# Arabidopsis thaliana DWF5 7-dehydrocholesterol reductase

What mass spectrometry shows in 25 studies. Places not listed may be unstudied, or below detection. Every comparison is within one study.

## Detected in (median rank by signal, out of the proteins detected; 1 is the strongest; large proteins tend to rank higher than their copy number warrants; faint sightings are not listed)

seed	rank 2000 of 7800 (1 study)
root	rank 2100 of 7100 (4 studies, 720 to 5100)
seedling	rank 1800 of 4500 (6 studies, 1600 to 2300)
cultured cells	rank 2100 of 4700 (2 studies, 950 to 3200)
cell suspension culture	rank 2200 of 4800 (1 study)
dry seed	rank 1700 of 2800 (1 study)
leaf epidermis	rank 2100 of 3700 (1 study)
shoot	rank 2400 of 4400 (3 studies, 2200 to 4100)
leaf	rank 1900 of 2900 (2 studies, 1700 to 2100)
leaf epidermis (Arabidopsis thaliana with Fusarium graminearum)	rank 2100 of 3600 (1 study)
mature pollen	rank 2300 of 3700 (1 study)
whole plant	rank 2600 of 4500 (4 studies, 2400 to 4300)

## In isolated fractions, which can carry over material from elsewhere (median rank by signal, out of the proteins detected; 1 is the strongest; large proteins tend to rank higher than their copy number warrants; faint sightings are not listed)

seed, polysomes	rank 980 of 5300 (1 study)
inflorescence, nuclei-enriched extract	rank 900 of 3200 (1 study)

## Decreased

Cvi-0 vs Col-0, imbibed seeds, polysomal fraction [seeds of Arabidopsis thaliana accession Cvi-0 vs seeds of Arabidopsis thaliana accession Col-0]: 2.3x (n=3)
carbon starvation vs control with carbon [Arabidopsis thaliana Col-0 plants]: 4x (n=4)
carbon starvation vs control with carbon, in atg7 knockout [Arabidopsis thaliana plants]: 2.7x (n=4)
nitrogen starvation vs control with nitrogen, in atg7 knockout [Arabidopsis thaliana plants]: 2.3x (n=4)
carbon starvation vs control with carbon, in atg8 nine-gene mutant [Arabidopsis thaliana plants]: 2.5x (n=4)

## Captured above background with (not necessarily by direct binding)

ACINUS-TurboID vs TurboID-YFP control [streptavidin pull-downs from 10-day-old Arabidopsis thaliana seedlings]: quantified only in ACINUS-TurboID (n=3)
ACINUSΔRSB-TurboID vs TurboID-YFP control [streptavidin pull-downs from 10-day-old Arabidopsis thaliana seedlings]: quantified only in ACINUS ΔRSB-TurboID (n=3)